# PAH – Phenylalanine-4-hydroxylase, Bos taurus

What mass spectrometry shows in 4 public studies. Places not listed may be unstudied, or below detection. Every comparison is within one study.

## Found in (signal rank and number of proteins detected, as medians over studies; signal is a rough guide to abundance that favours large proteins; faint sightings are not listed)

• liver  rank 390 of 720 (1 study)
• kidney  rank 2000 of 5200 (1 study)

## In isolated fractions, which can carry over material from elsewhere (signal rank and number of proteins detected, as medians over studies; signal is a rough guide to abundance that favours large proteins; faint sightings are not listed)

• liver, membranes  rank 230 of 1000 (1 study)

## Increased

• heat inactivation after EV depletion vs no heat inactivation [small extracellular vesicles isolated by ultracentrifugation from foetal bovine serum]: 1.8× (n=3)
• heat inactivation after EV depletion vs heat inactivation before EV depletion [small extracellular vesicles isolated by ultracentrifugation from foetal bovine serum]: 2.8× (n=3)